# Whole-cell proteome of mouse C2C12 myoblasts treated with control siRNA (1 to 277 of 7213)

C2C12 is a mouse myoblast line that proliferates in high-serum medium and fuses into multinucleated myotubes when serum is withdrawn. These cells were transfected with a control siRNA directed against firefly luciferase, which has no target in mouse cells. Whole-cell lysates were then profiled by label-free mass spectrometry.

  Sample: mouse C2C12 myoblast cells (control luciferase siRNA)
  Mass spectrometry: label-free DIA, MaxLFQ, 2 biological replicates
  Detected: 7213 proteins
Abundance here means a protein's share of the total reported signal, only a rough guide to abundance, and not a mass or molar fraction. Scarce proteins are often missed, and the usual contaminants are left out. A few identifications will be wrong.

| gene | protein id | name | amount (%) |
| --- | --- | --- | --- |
| H4c1 | P62806 | Histone H4 | 1 |
| Vim | P20152 | Vimentin | 0.73 |
| Actg1 | P63260 | Actin, cytoplasmic 2 | 0.62 |
| H2bc7/H2bc14/H2bc3/… | P10853 | Histone H2B type 1-F/J/L | 0.61 |
| Ppia | P17742 | Peptidyl-prolyl cis-trans isomerase A | 0.6 |
| Pkm | P52480 | Pyruvate kinase PKM | 0.59 |
| H2az1/H2az2 | P0C0S6 | Histone H2A.Z | 0.54 |
| Hsp90ab1 | P11499 | Heat shock protein HSP 90-beta | 0.52 |
| Tuba1c | P68373 | Tubulin alpha-1C chain | 0.5 |
| H3-5/H3c1/H3c2/… | P02301 | Histone H3.3C | 0.48 |
| H1-2 | P15864 | Histone H1.2 | 0.46 |
| Eno1 | P17182 | Alpha-enolase | 0.44 |
| Tubb5 | P99024 | Tubulin beta-5 chain | 0.43 |
| Ldha | P06151 | L-lactate dehydrogenase A chain | 0.42 |
| H1-5 | P43276 | Histone H1.5 | 0.42 |
| Hspa8 | P63017 | Heat shock cognate 71 kDa protein | 0.42 |
| Myh9 | Q8VDD5 | Myosin-9 | 0.42 |
| Msn | P26041 | Moesin | 0.41 |
| Lgals1 | P16045 | Galectin-1 | 0.4 |
| Mdh2 | P08249 | Malate dehydrogenase, mitochondrial | 0.4 |
| Eef1a1 | P10126 | Elongation factor 1-alpha 1 | 0.4 |
| Atp5f1a | Q03265 | ATP synthase F(1) complex subunit alpha, mitochondrial | 0.4 |
| Anxa2 | P07356 | Annexin A2 | 0.4 |
| Atp5f1b | P56480 | ATP synthase F(1) complex catalytic subunit beta, mitochondrial | 0.39 |
| H1-4 | P43274 | Histone H1.4 | 0.39 |
| Rps27a | P62983 | Ubiquitin-ribosomal protein eS31 fusion protein | 0.39 |
| Ahnak | E9Q616 | AHNAK nucleoprotein (desmoyokin) | 0.38 |
| Rpl27a | P14115 | Large ribosomal subunit protein uL15 | 0.33 |
| Pgk1 | P09411 | Phosphoglycerate kinase 1 | 0.33 |
| Eef2 | P58252 | Elongation factor 2 | 0.33 |
| Anxa1 | P10107 | Annexin A1 | 0.33 |
| Flna | Q8BTM8 | Filamin-A | 0.32 |
| Lmna | P48678 | Prelamin-A/C | 0.32 |
| Rps9 | Q6ZWN5 | Small ribosomal subunit protein uS4 | 0.31 |
| Aldoa | P05064 | Fructose-bisphosphate aldolase A | 0.3 |
| Pfn1 | P62962 | Profilin-1 | 0.28 |
| Slc25a5 | P51881 | ADP/ATP translocase 2 | 0.28 |
| Actn1 | Q7TPR4 | Alpha-actinin-1 | 0.27 |
| Rps14 | P62264 | Small ribosomal subunit protein uS11 | 0.27 |
| Aldh2 | P47738 | Aldehyde dehydrogenase, mitochondrial | 0.26 |
| Prdx1 | P35700 | Peroxiredoxin-1 | 0.26 |
| Hspa9 | P38647 | Stress-70 protein, mitochondrial | 0.25 |
| Tubb6 | Q922F4 | Tubulin beta-6 chain | 0.23 |
| Rps16 | P14131 | Small ribosomal subunit protein uS9 | 0.23 |
| Hspb1 | P14602 | Heat shock protein beta-1 | 0.23 |
| Nme1 | P15532 | Nucleoside diphosphate kinase A | 0.23 |
| Tuba4a | P68368 | Tubulin alpha-4A chain | 0.23 |
| Ran | P62827 | GTP-binding nuclear protein Ran | 0.23 |
| Hnrnpa2b1 | O88569 | Heterogeneous nuclear ribonucleoproteins A2/B1 | 0.23 |
| Prdx2 | Q61171 | Peroxiredoxin-2 | 0.22 |
| Rpl4 | Q9D8E6 | Large ribosomal subunit protein uL4 | 0.22 |
| Calr | P14211 | Calreticulin | 0.22 |
| Trap1 | Q9CQN1 | Heat shock protein 75 kDa, mitochondrial | 0.22 |
| Anxa5 | P48036 | Annexin A5 | 0.22 |
| Hsp90b1 | P08113 | Endoplasmin | 0.22 |
| Rpl8 | P62918 | Large ribosomal subunit protein uL2 | 0.22 |
| Ywhae | P62259 | 14-3-3 protein epsilon | 0.21 |
| Rpl26 | P61255 | Large ribosomal subunit protein uL24 | 0.21 |
| Hnrnpk | P61979 | Heterogeneous nuclear ribonucleoprotein K | 0.2 |
| Vat1 | Q62465 | Synaptic vesicle membrane protein VAT-1 homolog | 0.2 |
| Acot7 | Q91V12 | Cytosolic acyl coenzyme A thioester hydrolase | 0.2 |
| Rnh1 | Q91VI7 | Ribonuclease inhibitor | 0.2 |
| Rpl7 | P14148 | Large ribosomal subunit protein uL30 | 0.2 |
| Rps3a | P97351 | Small ribosomal subunit protein eS1 | 0.2 |
| Cltc | Q68FD5 | Clathrin heavy chain 1 | 0.2 |
| Arhgdia | Q99PT1 | Rho GDP-dissociation inhibitor 1 | 0.2 |
| Plec | Q9QXS1 | Plectin | 0.2 |
| Gapdh | P16858 | Glyceraldehyde-3-phosphate dehydrogenase | 0.2 |
| Maoa | Q64133 | Amine oxidase [flavin-containing] A | 0.2 |
| P4hb | P09103 | Protein disulfide-isomerase | 0.2 |
| Cald1 | Q8VCQ8 | Caldesmon 1 | 0.2 |
| Rps20 | P60867 | Small ribosomal subunit protein uS10 | 0.2 |
| Hspa5 | P20029 | Endoplasmic reticulum chaperone BiP | 0.2 |
| Eif4a1 | P60843 | Eukaryotic initiation factor 4A-I | 0.2 |
| Pdia3 | P27773 | Protein disulfide-isomerase A3 | 0.19 |
| Des | P31001 | Desmin | 0.19 |
| Esd | Q9R0P3 | S-formylglutathione hydrolase | 0.19 |
| Pgam1 | Q9DBJ1 | Phosphoglycerate mutase 1 | 0.19 |
| Txn | P10639 | Thioredoxin | 0.18 |
| Rpl19 | P84099 | Large ribosomal subunit protein eL19 | 0.18 |
| Vcp | Q01853 | Transitional endoplasmic reticulum ATPase | 0.18 |
| Cyb5r3 | Q9DCN2 | NADH-cytochrome b5 reductase 3 | 0.18 |
| Rpl35 | Q6ZWV7 | Large ribosomal subunit protein uL29 | 0.18 |
| Rab1b | Q9D1G1 | Ras-related protein Rab-1B | 0.18 |
| Flnb | Q80X90 | Filamin-B | 0.18 |
| C4b | P01029 | Complement C4-B | 0.18 |
| Anxa6 | P14824 | Annexin A6 | 0.17 |
| Rpl7a | P12970 | Large ribosomal subunit protein eL8 | 0.17 |
| Rpl14 | Q9CR57 | Large ribosomal subunit protein eL14 | 0.17 |
| Rpl12 | P35979 | Large ribosomal subunit protein uL11 | 0.17 |
| Ywhaz | P63101 | 14-3-3 protein zeta/delta | 0.17 |
| Rps3 | P62908 | Small ribosomal subunit protein uS3 | 0.17 |
| Rps18 | P62270 | Small ribosomal subunit protein uS13 | 0.17 |
| Mug1 | P28665 | Murinoglobulin-1 | 0.17 |
| Rpl31 | P62900 | Large ribosomal subunit protein eL31 | 0.17 |
| Got2 | P05202 | Aspartate aminotransferase, mitochondrial | 0.17 |
| Srsf6 | Q3TWW8 | Serine/arginine-rich splicing factor 6 | 0.17 |
| Cfl1 | P18760 | Cofilin-1 | 0.17 |
| Rpl23 | P62830 | Large ribosomal subunit protein uL14 | 0.16 |
| Ctsd | P18242 | Cathepsin D | 0.16 |
| Rack1 | P68040 | Small ribosomal subunit protein RACK1 | 0.16 |
| Rpl22 | P67984 | Large ribosomal subunit protein eL22 | 0.16 |
| Gdi2 | Q61598 | Rab GDP dissociation inhibitor beta | 0.16 |
| Hnrnpu | Q8VEK3 | Heterogeneous nuclear ribonucleoprotein U | 0.16 |
| Rpl11 | Q9CXW4 | Large ribosomal subunit protein uL5 | 0.16 |
| Hnrnpa3 | Q8BG05 | Heterogeneous nuclear ribonucleoprotein A3 | 0.16 |
| Flnc | Q8VHX6 | Filamin-C | 0.16 |
| Fscn1 | Q61553 | Fascin | 0.16 |
| Mdh1 | P14152 | Malate dehydrogenase, cytoplasmic | 0.16 |
| Gsn | P13020 | Gelsolin | 0.16 |
| Cs | Q9CZU6 | Citrate synthase, mitochondrial | 0.16 |
| Rplp0 | P14869 | Large ribosomal subunit protein uL10 | 0.16 |
| Rps13 | P62301 | Small ribosomal subunit protein uS15 | 0.15 |
| Cct8 | P42932 | T-complex protein 1 subunit theta | 0.15 |
| Ncl | P09405 | Nucleolin | 0.15 |
| Arf5 | P84084 | ADP-ribosylation factor 5 | 0.15 |
| Hsp90aa1 | P07901 | Heat shock protein HSP 90-alpha | 0.15 |
| Actg2 | P63268 | Actin, gamma-enteric smooth muscle | 0.15 |
| Eno3 | P21550 | Beta-enolase | 0.15 |
| Capg | P24452 | Macrophage-capping protein | 0.15 |
| Ugdh | O70475 | UDP-glucose 6-dehydrogenase | 0.15 |
| Rps25 | P62852 | Small ribosomal subunit protein eS25 | 0.15 |
| Rpl18 | P35980 | Large ribosomal subunit protein eL18 | 0.15 |
| Vcl | Q64727 | Vinculin | 0.15 |
| Hmgb1 | P63158 | High mobility group protein B1 | 0.14 |
| Pcbp1 | P60335 | Poly(rC)-binding protein 1 | 0.14 |
| Tpi1 | P17751 | Triosephosphate isomerase | 0.14 |
| Pcbp2 | Q61990 | Poly(rC)-binding protein 2 | 0.14 |
| Rps11 | P62281 | Small ribosomal subunit protein uS17 | 0.14 |
| Slc25a4 | P48962 | ADP/ATP translocase 1 | 0.14 |
| Hspe1 | Q64433 | 10 kDa heat shock protein, mitochondrial | 0.14 |
| Nqo1 | Q64669 | NAD(P)H dehydrogenase [quinone] 1 | 0.14 |
| Rpl15 | Q9CZM2 | Large ribosomal subunit protein eL15 | 0.14 |
| Rpl13 | P47963 | Large ribosomal subunit protein eL13 | 0.14 |
| Rps4x | P62702 | Small ribosomal subunit protein eS4 | 0.14 |
| Rab1a | P62821 | Ras-related protein Rab-1A | 0.14 |
| Rhoa | Q9QUI0 | Transforming protein RhoA | 0.14 |
| Pgd | Q9DCD0 | 6-phosphogluconate dehydrogenase, decarboxylating | 0.14 |
| Rps6 | P62754 | Small ribosomal subunit protein eS6 | 0.14 |
| Hspd1 | P63038 | 60 kDa heat shock protein, mitochondrial | 0.13 |
| Tubb4b | P68372 | Tubulin beta-4B chain | 0.13 |
| Rps15a | P62245 | Small ribosomal subunit protein uS8 | 0.13 |
| Arpc4 | P59999 | Actin-related protein 2/3 complex subunit 4 | 0.13 |
| Sod1 | P08228 | Superoxide dismutase [Cu-Zn] | 0.13 |
| Hnrnph1 | O35737 | Heterogeneous nuclear ribonucleoprotein H | 0.13 |
| Rpl6 | P47911 | Large ribosomal subunit protein eL6 | 0.13 |
| Serpinh1 | P19324 | Serpin H1 | 0.13 |
| Rps27 | Q6ZWU9 | Small ribosomal subunit protein eS27 | 0.13 |
| Anxa3 | O35639 | Annexin A3 | 0.13 |
| Eef1g | Q9D8N0 | Elongation factor 1-gamma | 0.13 |
| Clic1 | Q9Z1Q5 | Chloride intracellular channel protein 1 | 0.13 |
| Serpinb6 | Q60854 | Serpin B6 | 0.13 |
| Hnrnpab | Q99020 | Heterogeneous nuclear ribonucleoprotein A/B | 0.12 |
| Tln1 | P26039 | Talin-1 | 0.12 |
| Rps2 | P25444 | Small ribosomal subunit protein uS5 | 0.12 |
| Rpl36 | P47964 | Large ribosomal subunit protein eL36 | 0.12 |
| Rps12 | P63323 | Small ribosomal subunit protein eS12 | 0.12 |
| Cryab | P23927 | Alpha-crystallin B chain | 0.12 |
| Rps7 | P62082 | Small ribosomal subunit protein eS7 | 0.12 |
| Stip1 | Q60864 | Stress-induced-phosphoprotein 1 | 0.12 |
| Tubb2b | Q9CWF2 | Tubulin beta-2B chain | 0.12 |
| Lamp2 | P17047 | Lysosome-associated membrane glycoprotein 2 | 0.12 |
| Lima1 | Q9ERG0 | LIM domain and actin-binding protein 1 | 0.12 |
| Hnrnpa1 | P49312 | Heterogeneous nuclear ribonucleoprotein A1 | 0.12 |
| Rpsa | P14206 | Small ribosomal subunit protein uS2 | 0.12 |
| Ddx5 | Q61656 | Probable ATP-dependent RNA helicase DDX5 | 0.12 |
| Rpl29 | P47915 | Large ribosomal subunit protein eL29 | 0.12 |
| G6pdx | Q00612 | Glucose-6-phosphate 1-dehydrogenase X | 0.11 |
| Rplp2 | P99027 | Large ribosomal subunit protein P2 | 0.11 |
| Rpl23a | P62751 | Large ribosomal subunit protein uL23 | 0.11 |
| Septin2 | P42208 | Septin-2 | 0.11 |
| Rps24 | P62849 | Small ribosomal subunit protein eS24 | 0.11 |
| Mtco2 | P00405 | Cytochrome c oxidase subunit 2 | 0.11 |
| Rpl17 | Q9CPR4 | Large ribosomal subunit protein uL22 | 0.11 |
| Gstp1 | P19157 | Glutathione S-transferase P 1 | 0.11 |
| Crip2 | Q9DCT8 | Cysteine-rich protein 2 | 0.11 |
| Cct3 | P80318 | T-complex protein 1 subunit gamma | 0.11 |
| Phb1 | P67778 | Prohibitin 1 | 0.11 |
| Rab33b | O35963 | Ras-related protein Rab-33B | 0.11 |
| Phgdh | Q61753 | D-3-phosphoglycerate dehydrogenase | 0.11 |
| St13 | Q99L47 | Hsc70-interacting protein | 0.11 |
| Nme2 | Q01768 | Nucleoside diphosphate kinase B | 0.11 |
| Lgals3 | P16110 | Galectin-3 | 0.11 |
| Cct6a | P80317 | T-complex protein 1 subunit zeta | 0.11 |
| Fkbp10 | Q61576 | Peptidyl-prolyl cis-trans isomerase FKBP10 | 0.11 |
| Eif1ax | Q8BMJ3 | Eukaryotic translation initiation factor 1A, X-chromosomal | 0.11 |
| Phb2 | O35129 | Prohibitin-2 | 0.11 |
| Etfa | Q99LC5 | Electron transfer flavoprotein subunit alpha, mitochondrial | 0.11 |
| Lamp1 | P11438 | Lysosome-associated membrane glycoprotein 1 | 0.11 |
| Usp5 | P56399 | Ubiquitin carboxyl-terminal hydrolase 5 | 0.11 |
| Eif5a | P63242 | Eukaryotic translation initiation factor 5A-1 | 0.11 |
| Eif3c | Q8R1B4 | Eukaryotic translation initiation factor 3 subunit C | 0.11 |
| Hnrnpc | Q9Z204 | Heterogeneous nuclear ribonucleoproteins C1/C2 | 0.1 |
| Pls3 | Q99K51 | Plastin-3 | 0.1 |
| Hnrnpm | Q9D0E1 | Heterogeneous nuclear ribonucleoprotein M | 0.1 |
| Rab7a | P51150 | Ras-related protein Rab-7a | 0.1 |
| Rpl28 | P41105 | Large ribosomal subunit protein eL28 | 0.1 |
| Rpl10a | P53026 | Large ribosomal subunit protein uL1 | 0.1 |
| Pdia6 | Q922R8 | Protein disulfide-isomerase A6 | 0.1 |
| Hnrnpl | Q8R081 | Heterogeneous nuclear ribonucleoprotein L | 0.1 |
| Rpl13a | P19253 | Large ribosomal subunit protein uL13 | 0.1 |
| Ppib | P24369 | Peptidyl-prolyl cis-trans isomerase B | 0.1 |
| Rab5c | P35278 | Ras-related protein Rab-5C | 0.1 |
| Rps26 | P62855 | Small ribosomal subunit protein eS26 | 0.1 |
| Hspa1b/Hspa1a | P17879 | Heat shock 70 kDa protein 1B | 0.1 |
| Gnai2 | P08752 | Guanine nucleotide-binding protein G(i) subunit alpha-2 | 0.1 |
| Rpl10 | Q6ZWV3 | Large ribosomal subunit protein uL16 | 0.1 |
| Vdac2 | Q60930 | Non-selective voltage-gated ion channel VDAC2 | 0.1 |
| Rpl9 | P51410 | Large ribosomal subunit protein uL6 | 0.099 |
| Npm1 | Q61937 | Nucleophosmin | 0.099 |
| Acaa2 | Q8BWT1 | 3-ketoacyl-CoA thiolase, mitochondrial | 0.098 |
| Prdx6 | O08709 | Peroxiredoxin-6 | 0.098 |
| Rpl5 | P47962 | Large ribosomal subunit protein uL18 | 0.098 |
| C1qbp | O35658 | Complement component 1 Q subcomponent-binding protein, mitochondrial | 0.097 |
| Actn4 | P57780 | Alpha-actinin-4 | 0.096 |
| Uba1 | Q02053 | Ubiquitin-like modifier-activating enzyme 1 | 0.096 |
| Tcp1 | P11983 | T-complex protein 1 subunit alpha | 0.096 |
| Rac1 | P63001 | Ras-related C3 botulinum toxin substrate 1 | 0.094 |
| Gpi | P06745 | Glucose-6-phosphate isomerase | 0.093 |
| Rps10 | P63325 | Small ribosomal subunit protein eS10 | 0.093 |
| Eef1d | P57776 | Elongation factor 1-delta | 0.093 |
| Tpt1 | P63028 | Translationally-controlled tumor protein | 0.093 |
| Ahcy | P50247 | Adenosylhomocysteinase | 0.092 |
| Nedd4 | P46935 | E3 ubiquitin-protein ligase NEDD4 | 0.092 |
| Pcna | P17918 | Proliferating cell nuclear antigen | 0.091 |
| Dync1h1 | Q9JHU4 | Cytoplasmic dynein 1 heavy chain 1 | 0.091 |
| Dpysl3 | Q62188 | Dihydropyrimidinase-related protein 3 | 0.09 |
| Ptgs1 | P22437 | Prostaglandin G/H synthase 1 | 0.09 |
| Aco2 | Q99KI0 | Aconitate hydratase, mitochondrial | 0.09 |
| Cct4 | P80315 | T-complex protein 1 subunit delta | 0.089 |
| Lrrc59 | Q922Q8 | Leucine-rich repeat-containing protein 59 | 0.088 |
| Rps27l | Q6ZWY3 | Small ribosomal subunit protein eS27-like | 0.088 |
| Rpl27 | P61358 | Large ribosomal subunit protein eL27 | 0.088 |
| Srsf2 | Q62093 | Serine/arginine-rich splicing factor 2 | 0.087 |
| Cct2 | P80314 | T-complex protein 1 subunit beta | 0.086 |
| Rps8 | P62242 | Small ribosomal subunit protein eS8 | 0.085 |
| Rbbp7 | Q60973 | Histone-binding protein RBBP7 | 0.085 |
| Cap1 | P40124 | Adenylyl cyclase-associated protein 1 | 0.085 |
| Hmgb2 | P30681 | High mobility group protein B2 | 0.084 |
| Prdx5 | P99029 | Peroxiredoxin-5, mitochondrial | 0.084 |
| Gna13 | P27601 | Guanine nucleotide-binding protein subunit alpha-13 | 0.084 |
| Rps5 | P97461 | Small ribosomal subunit protein uS7 | 0.084 |
| Lasp1 | Q61792 | LIM and SH3 domain protein 1 | 0.083 |
| Tpm3 | P21107 | Tropomyosin alpha-3 chain | 0.083 |
| Hp1bp3 | Q3TEA8 | Heterochromatin protein 1-binding protein 3 | 0.083 |
| Cand1 | Q6ZQ38 | Cullin-associated NEDD8-dissociated protein 1 | 0.083 |
| Cnn3 | Q9DAW9 | Calponin-3 | 0.082 |
| Map4 | P27546 | Microtubule-associated protein 4 | 0.082 |
| Wdr1 | O88342 | WD repeat-containing protein 1 | 0.081 |
| Prep | Q9QUR6 | Prolyl endopeptidase | 0.08 |
| Taldo1 | Q93092 | Transaldolase | 0.08 |
| Eif4h | Q9WUK2 | Eukaryotic translation initiation factor 4H | 0.08 |
| Akr1b1 | P45376 | Aldo-keto reductase family 1 member B1 | 0.08 |
| Rpl18a | P62717 | Large ribosomal subunit protein eL20 | 0.08 |
| Dpysl2 | O08553 | Dihydropyrimidinase-related protein 2 | 0.079 |
| Cd9 | P40240 | CD9 antigen | 0.078 |
| Tpm4 | Q6IRU2 | Tropomyosin alpha-4 chain | 0.078 |
| Rab11b | P46638 | Ras-related protein Rab-11B | 0.078 |
| Gsto1 | O09131 | Glutathione S-transferase omega-1 | 0.078 |
| Dnaja2 | Q9QYJ0 | DnaJ homolog subfamily A member 2 | 0.078 |
| Dlat | Q8BMF4 | Dihydrolipoyllysine-residue acetyltransferase component of pyruvate dehydrogenase complex, mitochondrial | 0.078 |
| Septin7 | O55131 | Septin-7 | 0.077 |
| Rpl3 | P27659 | Large ribosomal subunit protein uL3 | 0.077 |
| Ipo5 | Q8BKC5 | Importin-5 | 0.076 |
| Cdc42 | P60766 | Cell division control protein 42 homolog | 0.076 |
| Uap1l1 | Q3TW96 | UDP-N-acetylhexosamine pyrophosphorylase-like protein 1 | 0.076 |
| Gstm1 | P10649 | Glutathione S-transferase Mu 1 | 0.076 |
| Snd1 | Q78PY7 | Staphylococcal nuclease domain-containing protein 1 | 0.075 |
| Cstb | Q62426 | Cystatin-B | 0.075 |
| Rps23 | P62267 | Small ribosomal subunit protein uS12 | 0.075 |
| Capn2 | O08529 | Calpain-2 catalytic subunit | 0.075 |
| Psat1 | Q99K85 | Phosphoserine aminotransferase | 0.075 |
| Ptges3 | Q9R0Q7 | Prostaglandin E synthase 3 | 0.075 |
| Cct7 | P80313 | T-complex protein 1 subunit eta | 0.073 |
| Tufm | Q8BFR5 | Elongation factor Tu, mitochondrial | 0.073 |
| Ctnnd1 | P30999 | Catenin delta-1 | 0.073 |
| Idh3a | Q9D6R2 | Isocitrate dehydrogenase [NAD] subunit alpha, mitochondrial | 0.073 |

Core histones, cytoskeletal proteins such as vimentin, cytoplasmic actin, tubulins and non-muscle myosin-9, glycolytic enzymes and chaperones lead the list, as expected for proliferating mesenchymal cells. Muscle-specific contractile proteins do not rank high, which fits undifferentiated myoblasts.